GAS7 (Growth arrest specific 7) in Macaca fascicularis

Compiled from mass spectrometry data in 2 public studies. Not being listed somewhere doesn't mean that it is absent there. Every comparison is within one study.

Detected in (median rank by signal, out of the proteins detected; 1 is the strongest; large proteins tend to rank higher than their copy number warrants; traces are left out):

• cerebral cortex  #590 of 5300 (1 study)
• spinal cord  #1000 of 5200 (1 study)

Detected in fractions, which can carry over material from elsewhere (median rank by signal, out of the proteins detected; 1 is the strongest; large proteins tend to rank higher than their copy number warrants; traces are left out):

• cerebral cortex, synaptosomes  #580 of 7900 (1 study)